Title: gtpbp6, Putative GTP-binding protein 6 in Danio rerio [A0A8M3B3J4]

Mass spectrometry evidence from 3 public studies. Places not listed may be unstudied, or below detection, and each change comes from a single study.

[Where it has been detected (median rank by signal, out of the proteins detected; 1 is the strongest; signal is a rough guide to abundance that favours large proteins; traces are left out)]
embryo  #2900 of 7700 (1 study)
larval trunk  #4200 of 6800 (1 study)
PAC2 cells  #4200 of 6400 (1 study)